== botv – Exostosin-3 in Drosophila melanogaster [Q9XZ08] ==

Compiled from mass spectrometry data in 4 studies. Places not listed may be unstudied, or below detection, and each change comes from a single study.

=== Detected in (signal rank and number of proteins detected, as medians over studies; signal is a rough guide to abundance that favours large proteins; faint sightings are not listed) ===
S2R+ cells  #1500 of 4200 (1 study)
prepupa  #2000 of 6900 (1 study)
larva  #3200 of 5000 (1 study)

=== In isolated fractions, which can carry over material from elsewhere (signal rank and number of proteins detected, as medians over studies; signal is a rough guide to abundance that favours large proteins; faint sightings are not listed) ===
S2 cells, lipid droplets  #1000 of 4100 (1 study)

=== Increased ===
P. entomophila infection (16 h) vs uninfected [dissected guts of adult female Drosophila melanogaster]: quantified only in female 16 h infected (n=5)

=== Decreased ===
P. entomophila infection (16 h) vs uninfected [dissected guts of adult male Drosophila melanogaster]: 2.4× (n=5)